Dynein-2 subunits co-purifying with GFP-WDR34 p.R447W versus wild-type WDR34 in human RPE1 WDR34-knockout cells

WDR34 (DYNC2I2) is one of the two intermediate chains of dynein-2, the motor that carries cargo from the tip of the primary cilium back to its base. Its mutations cause skeletal ciliopathies such as Jeune syndrome and short-rib polydactyly syndrome. Here, human RPE1 cells lacking WDR34 were made to stably express either GFP-tagged wild-type WDR34 or the disease-associated R447W variant, then serum-starved to induce cilia. Proteins were cross-linked with DSP, and GFP-WDR34 with its partners was captured on GFP-Trap beads to compare which proteins co-purify.

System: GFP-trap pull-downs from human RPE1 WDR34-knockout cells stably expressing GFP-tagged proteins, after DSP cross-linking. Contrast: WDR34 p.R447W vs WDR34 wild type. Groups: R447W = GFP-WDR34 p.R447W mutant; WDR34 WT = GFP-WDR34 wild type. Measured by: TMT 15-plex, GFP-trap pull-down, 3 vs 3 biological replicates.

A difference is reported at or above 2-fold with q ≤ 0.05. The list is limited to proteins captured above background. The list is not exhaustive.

Of 3532 proteins compared, none was higher and 5 lower in “R447W” than in “WDR34 WT”.

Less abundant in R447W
Symbol	Name	Factor	Consistent replicates	q
DYNLRB1	Dynein light chain roadblock-type 1	4.2-fold	3/3	0.006
DYNLL2	Dynein light chain 2, cytoplasmic	2.4-fold	3/3	0.04
DYNC2H1	Cytoplasmic dynein 2 heavy chain 1	2.1-fold	3/3	0.01
DNCL1	Dynein light chain	2.1-fold	3/3	0.05
DYNC2LI1	Cytoplasmic dynein 2 light intermediate chain 1	2-fold	3/3	0.008

The proteins that drop are dynein-2 components: the heavy chain DYNC2H1, the light intermediate chain DYNC2LI1, the LC8-family light chains and, most strongly, the roadblock light chain DYNLRB1, which sits near the C-terminal WD-repeat propeller of the intermediate chains. The values are not adjusted for the amount of captured bait, so differences in how much of the mutant protein is present can contribute.